Title: A0A140VKC8 (GDP-L-fucose synthase) in Homo sapiens

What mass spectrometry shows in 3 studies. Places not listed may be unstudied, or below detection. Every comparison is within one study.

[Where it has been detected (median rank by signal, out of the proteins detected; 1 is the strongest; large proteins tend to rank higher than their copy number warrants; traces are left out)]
* T24 cells  no. 1500 of 5700 (1 study)
* T2 cells  no. 1700 of 4700 (1 study)

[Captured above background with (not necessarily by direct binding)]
* TLR7 probe vs IgG control, in streptavidin pull-downs of cell-surface proximity-labelled human MEL562 melanoma cells: 10-fold (n=3)